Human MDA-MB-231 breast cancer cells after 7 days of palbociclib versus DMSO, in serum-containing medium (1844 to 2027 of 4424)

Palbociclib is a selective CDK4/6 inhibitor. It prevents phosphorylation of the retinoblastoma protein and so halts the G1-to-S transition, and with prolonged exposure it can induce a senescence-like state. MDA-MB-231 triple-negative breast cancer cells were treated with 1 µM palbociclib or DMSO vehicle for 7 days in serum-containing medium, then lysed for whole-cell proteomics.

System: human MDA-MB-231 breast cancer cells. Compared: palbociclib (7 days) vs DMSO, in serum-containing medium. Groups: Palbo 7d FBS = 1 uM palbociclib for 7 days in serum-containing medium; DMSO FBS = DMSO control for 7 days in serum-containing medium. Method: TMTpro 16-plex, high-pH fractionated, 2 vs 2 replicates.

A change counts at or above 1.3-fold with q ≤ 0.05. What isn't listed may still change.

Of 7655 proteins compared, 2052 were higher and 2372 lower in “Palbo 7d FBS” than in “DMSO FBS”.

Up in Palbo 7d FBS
MSMO1 (Methylsterol monooxygenase 1) [Q15800]: 1.6×, 2/2 agree
PKD2 (Polycystin-2) [Q13563]: 1.6×, 2/2 agree
FSCN1 (Fascin) [Q16658]: 1.6×, 2/2 agree
VDAC2 (Non-selective voltage-gated ion channel VDAC2) [P45880]: 1.6×, 2/2 agree
C19orf12 (Protein C19orf12) [Q9NSK7]: 1.6×, 2/2 agree
PTK7 (Inactive tyrosine-protein kinase 7) [Q13308]: 1.6×, 2/2 agree
IKBKB (Inhibitor of nuclear factor kappa-B kinase subunit beta) [O14920]: 1.6×, 2/2 agree
IGF2BP3 (Insulin-like growth factor 2 mRNA-binding protein 3) [O00425]: 1.6×, 2/2 agree
GRHPR (Glyoxylate reductase/hydroxypyruvate reductase) [Q9UBQ7]: 1.6×, 2/2 agree
PLEKHA2 (Pleckstrin homology domain-containing family A member 2) [Q9HB19]: 1.6×, 2/2 agree
S100A10 (Protein S100-A10) [P60903]: 1.6×, 2/2 agree
SYTL2 (Synaptotagmin-like protein 2) [Q9HCH5]: 1.6×, 2/2 agree
VPS11 (Vacuolar protein sorting-associated protein 11 homolog) [Q9H270]: 1.6×, 2/2 agree
RAC2 (Ras-related C3 botulinum toxin substrate 2) [P15153]: 1.6×, 2/2 agree
HSPA5 (Endoplasmic reticulum chaperone BiP) [P11021]: 1.6×, 2/2 agree
PGM1 (Phosphoglucomutase-1) [P36871]: 1.6×, 2/2 agree
WASF3 (Actin-binding protein WASF3) [Q9UPY6]: 1.6×, 2/2 agree
TAOK2 (Serine/threonine-protein kinase TAO2) [Q9UL54]: 1.6×, 2/2 agree
GDI1 (Rab GDP dissociation inhibitor alpha) [P31150]: 1.6×, 2/2 agree
USP30 (Ubiquitin carboxyl-terminal hydrolase 30) [Q70CQ3]: 1.6×, 2/2 agree
DBN1 (Drebrin) [Q16643]: 1.6×, 2/2 agree
AMACR (Alpha-methylacyl-CoA racemase) [Q9UHK6]: 1.6×, 2/2 agree
ANXA11 (Annexin A11) [P50995]: 1.6×, 2/2 agree
PRAF2 (PRA1 family protein 2) [O60831]: 1.6×, 2/2 agree
TMEM135 (Transmembrane protein 135) [Q86UB9]: 1.6×, 2/2 agree
GALNT6 (Polypeptide N-acetylgalactosaminyltransferase 6) [Q8NCL4]: 1.6×, 2/2 agree
MDH2 (Malate dehydrogenase, mitochondrial) [P40926]: 1.6×, 2/2 agree
NDUFA10 (NADH dehydrogenase [ubiquinone] 1 alpha subcomplex subunit 10, mitochondrial) [O95299]: 1.6×, 2/2 agree
MAOB (Amine oxidase [flavin-containing] B) [P27338]: 1.6×, 2/2 agree
MAGT1 (Dolichyl-diphosphooligosaccharide--protein glycosyltransferase subunit MAGT1) [Q9H0U3]: 1.6×, 2/2 agree
ABHD16A (Phosphatidylserine lipase ABHD16A) [O95870]: 1.6×, 2/2 agree
PRKX (cAMP-dependent protein kinase catalytic subunit PRKX) [P51817]: 1.6×, 2/2 agree
MCCC2 (Methylcrotonoyl-CoA carboxylase beta chain, mitochondrial) [Q9HCC0]: 1.6×, 2/2 agree
AGFG2 (Arf-GAP domain and FG repeat-containing protein 2) [O95081]: 1.6×, 2/2 agree
SLC30A7 (Zinc transporter 7) [Q8NEW0]: 1.6×, 2/2 agree
PDLIM1 (PDZ and LIM domain protein 1) [O00151]: 1.6×, 2/2 agree
NCSTN (Nicastrin) [Q92542]: 1.6×, 2/2 agree
RALA (Ras-related protein Ral-A) [P11233]: 1.6×, 2/2 agree
LRP8 (Low-density lipoprotein receptor-related protein 8) [Q14114]: 1.6×, 2/2 agree
SEC22B (Vesicle-trafficking protein SEC22b) [O75396]: 1.6×, 2/2 agree
RIOK3 (Serine/threonine-protein kinase RIO3) [O14730]: 1.6×, 2/2 agree
F8A1 (40-kDa huntingtin-associated protein) [P23610]: 1.6×, 2/2 agree
LYRM4 (LYR motif-containing protein 4) [Q9HD34]: 1.6×, 2/2 agree
RAPGEF1 (Rap guanine nucleotide exchange factor 1) [Q13905]: 1.6×, 2/2 agree
BCAP31 (B-cell receptor-associated protein 31) [P51572]: 1.6×, 2/2 agree
UBB (Polyubiquitin-B) [P0CG47]: 1.6×, 2/2 agree
MTCH2 (Mitochondrial carrier homolog 2) [Q9Y6C9]: 1.6×, 2/2 agree
PNPLA6 (Patatin-like phospholipase domain-containing protein 6) [Q8IY17]: 1.6×, 2/2 agree
DENND10 (DENN domain-containing protein 10) [Q8TCE6]: 1.6×, 2/2 agree
MYO1B (Unconventional myosin-Ib) [O43795]: 1.6×, 2/2 agree
DPP9 (Dipeptidyl peptidase 9) [Q86TI2]: 1.6×, 2/2 agree
KCNAB2 (Voltage-gated potassium channel subunit beta-2) [Q13303]: 1.6×, 2/2 agree
LRRC8A (Volume-regulated anion channel subunit LRRC8A) [Q8IWT6]: 1.6×, 2/2 agree
FAM234A (Protein FAM234A) [Q9H0X4]: 1.6×, 2/2 agree
TRAPPC10 (Trafficking protein particle complex subunit 10) [P48553]: 1.6×, 2/2 agree
CALR (Calreticulin) [P27797]: 1.6×, 2/2 agree
CRELD2 (Protein disulfide isomerase CRELD2) [Q6UXH1]: 1.6×, 2/2 agree
PPIB (Peptidyl-prolyl cis-trans isomerase B) [P23284]: 1.6×, 2/2 agree
AGAP3 (Arf-GAP with GTPase, ANK repeat and PH domain-containing protein 3) [Q96P47]: 1.6×, 2/2 agree
NDUFB1 (NADH dehydrogenase [ubiquinone] 1 beta subcomplex subunit 1) [O75438]: 1.6×, 2/2 agree
HM13 (Signal peptide peptidase) [Q8TCT9]: 1.6×, 2/2 agree
GPR108 (Protein GPR108) [Q9NPR9]: 1.6×, 2/2 agree
GET1 (Guided entry of tail-anchored proteins factor 1) [O00258]: 1.6×, 2/2 agree
NADSYN1 (Glutamine-dependent NAD(+) synthetase) [Q6IA69]: 1.6×, 2/2 agree
ANK2 (Ankyrin-2) [Q01484]: 1.6×, 2/2 agree
GOLGB1 (Golgin subfamily B member 1) [Q14789]: 1.6×, 2/2 agree
EXOC6B (Exocyst complex component 6B) [Q9Y2D4]: 1.6×, 2/2 agree
CMTM7 (CKLF-like MARVEL transmembrane domain-containing protein 7) [Q96FZ5]: 1.6×, 2/2 agree
FLOT2 (Flotillin-2) [Q14254]: 1.6×, 2/2 agree
CLN5 (Bis(monoacylglycero)phosphate synthase CLN5) [O75503]: 1.6×, 2/2 agree
PDLIM4 (PDZ and LIM domain protein 4) [P50479]: 1.6×, 2/2 agree
C18orf32 (UPF0729 protein C18orf32) [Q8TCD1]: 1.6×, 2/2 agree
EXOC3 (Exocyst complex component 3) [O60645]: 1.6×, 2/2 agree
SPTAN1 (Spectrin alpha chain, non-erythrocytic 1) [Q13813]: 1.6×, 2/2 agree
SAV1 (Protein salvador homolog 1) [Q9H4B6]: 1.6×, 2/2 agree
PIP4K2B (Phosphatidylinositol 5-phosphate 4-kinase type-2 beta) [P78356]: 1.6×, 2/2 agree
RDH11 (Retinol dehydrogenase 11) [Q8TC12]: 1.6×, 2/2 agree
ENAM (Enamelin) [Q9NRM1]: 1.6×, 2/2 agree
MYO1C (Unconventional myosin-Ic) [O00159]: 1.6×, 2/2 agree
MFSD6 (Major facilitator superfamily domain-containing protein 6) [Q6ZSS7]: 1.6×, 2/2 agree
LGALSL (Galectin-related protein) [Q3ZCW2]: 1.6×, 2/2 agree
BDH2 (Dehydrogenase/reductase SDR family member 6) [Q9BUT1]: 1.6×, 2/2 agree
TLCD3A (TLC domain-containing protein 3A) [Q8TBR7]: 1.6×, 2/2 agree
LPCAT1 (Lysophosphatidylcholine acyltransferase 1) [Q8NF37]: 1.6×, 2/2 agree
CAST (Calpastatin) [P20810]: 1.6×, 2/2 agree
FMNL2 (Formin-like protein 2) [Q96PY5]: 1.6×, 2/2 agree
ERRFI1 (ERBB receptor feedback inhibitor 1) [Q9UJM3]: 1.6×, 2/2 agree
NPC2 (NPC intracellular cholesterol transporter 2) [P61916]: 1.6×, 2/2 agree
PTPMT1 (Phosphatidylglycerophosphatase and protein-tyrosine phosphatase 1) [Q8WUK0]: 1.6×, 2/2 agree
CUEDC1 (CUE domain-containing protein 1) [Q9NWM3]: 1.6×, 2/2 agree
GNAQ (Guanine nucleotide-binding protein G(q) subunit alpha) [P50148]: 1.6×, 2/2 agree
TBC1D17 (TBC1 domain family member 17) [Q9HA65]: 1.6×, 2/2 agree

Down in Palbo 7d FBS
PINX1 (PIN2/TERF1-interacting telomerase inhibitor 1) [Q96BK5]: 1.9×, 2/2 agree
SNX5 (Sorting nexin-5) [Q9Y5X3]: 1.9×, 2/2 agree
SRRT (Serrate RNA effector molecule homolog) [Q9BXP5]: 1.9×, 2/2 agree
PPP4R3A (Serine/threonine-protein phosphatase 4 regulatory subunit 3A) [Q6IN85]: 1.9×, 2/2 agree
DNAJC7 (DnaJ homolog subfamily C member 7) [Q99615]: 1.9×, 2/2 agree
TCERG1 (Transcription elongation regulator 1) [O14776]: 1.9×, 2/2 agree
ZNHIT6 (Box C/D snoRNA protein 1) [Q9NWK9]: 1.9×, 2/2 agree
FBXO11 (F-box only protein 11) [Q86XK2]: 1.9×, 2/2 agree
GTF3C4 (General transcription factor 3C polypeptide 4) [Q9UKN8]: 1.9×, 2/2 agree
BMI1 (Polycomb complex protein BMI-1) [P35226]: 1.9×, 2/2 agree
GATAD2A (Transcriptional repressor p66-alpha) [Q86YP4]: 1.8×, 2/2 agree
RCOR3 (REST corepressor 3) [Q9P2K3]: 1.8×, 2/2 agree
SF3B3 (Splicing factor 3B subunit 3) [Q15393]: 1.8×, 2/2 agree
ZNF433 (Zinc finger protein 433) [Q8N7K0]: 1.8×, 2/2 agree
JPH1 (Junctophilin-1) [Q9HDC5]: 1.8×, 2/2 agree
RAE1 (mRNA export factor RAE1) [P78406]: 1.8×, 2/2 agree
EPCAM (Epithelial cell adhesion molecule) [P16422]: 1.8×, 2/2 agree
AQR (RNA helicase aquarius) [O60306]: 1.8×, 2/2 agree
PAPOLA (Poly(A) polymerase alpha) [P51003]: 1.8×, 2/2 agree
TLE3 (Transducin-like enhancer protein 3) [Q04726]: 1.8×, 2/2 agree
ASNSD1 (Asparagine synthetase domain-containing protein 1) [Q9NWL6]: 1.8×, 2/2 agree
DDX17 (Probable ATP-dependent RNA helicase DDX17) [Q92841]: 1.8×, 2/2 agree
SSBP4 (Single-stranded DNA-binding protein 4) [Q9BWG4]: 1.8×, 2/2 agree
BCL7B (B-cell CLL/lymphoma 7 protein family member B) [Q9BQE9]: 1.8×, 2/2 agree
NUDC (Nuclear migration protein nudC) [Q9Y266]: 1.8×, 2/2 agree
NCOA6 (Nuclear receptor coactivator 6) [Q14686]: 1.8×, 2/2 agree
CDC40 (Pre-mRNA-processing factor 17) [O60508]: 1.8×, 2/2 agree
MEAF6 (Chromatin modification-related protein MEAF6) [Q9HAF1]: 1.8×, 2/2 agree
FBRS (Probable fibrosin-1) [Q9HAH7]: 1.8×, 2/2 agree
CBX1 (Chromobox protein homolog 1) [P83916]: 1.8×, 2/2 agree
HGH1 (Protein HGH1 homolog) [Q9BTY7]: 1.8×, 2/2 agree
SNRNP40 (U5 small nuclear ribonucleoprotein 40 kDa protein) [Q96DI7]: 1.8×, 2/2 agree
SRSF3 (Serine/arginine-rich splicing factor 3) [P84103]: 1.8×, 2/2 agree
SURF2 (Surfeit locus protein 2) [Q15527]: 1.8×, 2/2 agree
C8orf33 (UPF0488 protein C8orf33) [Q9H7E9]: 1.8×, 2/2 agree
MORC3 (MORC family CW-type zinc finger protein 3) [Q14149]: 1.8×, 2/2 agree
HNRNPA2B1 (Heterogeneous nuclear ribonucleoproteins A2/B1) [P22626]: 1.8×, 2/2 agree
ASH2L (Set1/Ash2 histone methyltransferase complex subunit ASH2) [Q9UBL3]: 1.8×, 2/2 agree
TGS1 (Trimethylguanosine synthase) [Q96RS0]: 1.8×, 2/2 agree
CCAR2 (Cell cycle and apoptosis regulator protein 2) [Q8N163]: 1.8×, 2/2 agree
USP3 (Ubiquitin carboxyl-terminal hydrolase 3) [Q9Y6I4]: 1.8×, 2/2 agree
PCF11 (Pre-mRNA cleavage complex 2 protein Pcf11) [O94913]: 1.8×, 2/2 agree
U2SURP (U2 snRNP-associated SURP motif-containing protein) [O15042]: 1.8×, 2/2 agree
CAMK4 (Calcium/calmodulin-dependent protein kinase type IV) [Q16566]: 1.8×, 2/2 agree
ZNF106 (Zinc finger protein 106) [Q9H2Y7]: 1.8×, 2/2 agree
NOC2L (Nucleolar complex protein 2 homolog) [Q9Y3T9]: 1.8×, 2/2 agree
U2AF2 (Splicing factor U2AF 65 kDa subunit) [P26368]: 1.8×, 2/2 agree
PMF1 (Polyamine-modulated factor 1) [Q6P1K2]: 1.8×, 2/2 agree
GPALPP1 (GPALPP motifs-containing protein 1) [Q8IXQ4]: 1.8×, 2/2 agree
ZWILCH (Protein zwilch homolog) [Q9H900]: 1.8×, 2/2 agree
SEH1L (Nucleoporin SEH1) [Q96EE3]: 1.8×, 2/2 agree
GLRX3 (Glutaredoxin-3) [O76003]: 1.8×, 2/2 agree
ERCC6L (DNA excision repair protein ERCC-6-like) [Q2NKX8]: 1.8×, 2/2 agree
MIER3 (Mesoderm induction early response protein 3) [Q7Z3K6]: 1.8×, 2/2 agree
CPSF3 (Cleavage and polyadenylation specificity factor subunit 3) [Q9UKF6]: 1.8×, 2/2 agree
ZMYM1 (Zinc finger MYM-type protein 1) [Q5SVZ6]: 1.8×, 2/2 agree
EIF1AX (Eukaryotic translation initiation factor 1A, X-chromosomal) [P47813]: 1.8×, 2/2 agree
TAF15 (TATA-binding protein-associated factor 2N) [Q92804]: 1.8×, 2/2 agree
PCNP (PEST proteolytic signal-containing nuclear protein) [Q8WW12]: 1.8×, 2/2 agree
ARGLU1 (Arginine and glutamate-rich protein 1) [Q9NWB6]: 1.8×, 2/2 agree
CPSF7 (Cleavage and polyadenylation specificity factor subunit 7) [Q8N684]: 1.8×, 2/2 agree
HCFC2 (Host cell factor 2) [Q9Y5Z7]: 1.8×, 2/2 agree
RAD1 (Cell cycle checkpoint protein RAD1) [O60671]: 1.8×, 2/2 agree
EIF4G2 (Eukaryotic translation initiation factor 4 gamma 2) [P78344]: 1.8×, 2/2 agree
ANP32B (Acidic leucine-rich nuclear phosphoprotein 32 family member B) [Q92688]: 1.8×, 2/2 agree
SH3RF3 (E3 ubiquitin-protein ligase SH3RF3) [Q8TEJ3]: 1.8×, 2/2 agree
NFATC2 (Nuclear factor of activated T-cells, cytoplasmic 2) [Q13469]: 1.8×, 2/2 agree
DUS3L (tRNA-dihydrouridine(47) synthase [NAD(P)(+)]-like) [Q96G46]: 1.8×, 2/2 agree
WDR5 (WD repeat-containing protein 5) [P61964]: 1.8×, 2/2 agree
ZFP91 (E3 ubiquitin-protein ligase ZFP91) [Q96JP5]: 1.8×, 2/2 agree
DIAPH3 (Protein diaphanous homolog 3) [Q9NSV4]: 1.8×, 2/2 agree
PSPC1 (Paraspeckle component 1) [Q8WXF1]: 1.8×, 2/2 agree
RPF1 (Ribosome production factor 1) [Q9H9Y2]: 1.8×, 2/2 agree
RBM14 (RNA-binding protein 14) [Q96PK6]: 1.8×, 2/2 agree
MCM7 (DNA replication licensing factor MCM7) [P33993]: 1.8×, 2/2 agree
EVI2B (Protein EVI2B) [P34910]: 1.8×, 2/2 agree
MED6 (Mediator of RNA polymerase II transcription subunit 6) [O75586]: 1.8×, 2/2 agree
NUP50 (Nuclear pore complex protein Nup50) [Q9UKX7]: 1.8×, 2/2 agree
TEDC1 (Tubulin epsilon and delta complex protein 1) [Q86SX3]: 1.8×, 2/2 agree
GTF3C5 (General transcription factor 3C polypeptide 5) [Q9Y5Q8]: 1.8×, 2/2 agree
CIRBP (Cold-inducible RNA-binding protein) [Q14011]: 1.8×, 2/2 agree
ORC2 (Origin recognition complex subunit 2) [Q13416]: 1.8×, 2/2 agree
UBE2A (Ubiquitin-conjugating enzyme E2 A) [P49459]: 1.8×, 2/2 agree
ORC3 (Origin recognition complex subunit 3) [Q9UBD5]: 1.8×, 2/2 agree
KIF14 (Kinesin-like protein KIF14) [Q15058]: 1.8×, 2/2 agree
REPIN1 (DNA-binding protein REPIN1) [Q9BWE0]: 1.8×, 2/2 agree
NCOR1 (Nuclear receptor corepressor 1) [O75376]: 1.8×, 2/2 agree
SSB (Lupus La protein) [P05455]: 1.8×, 2/2 agree
RPS13 (Small ribosomal subunit protein uS15) [P62277]: 1.8×, 2/2 agree
HSPH1 (Heat shock protein 105 kDa) [Q92598]: 1.8×, 2/2 agree
PRPF8 (Pre-mRNA-processing-splicing factor 8) [Q6P2Q9]: 1.8×, 2/2 agree
TSSC4 (U5 small nuclear ribonucleoprotein TSSC4) [Q9Y5U2]: 1.8×, 2/2 agree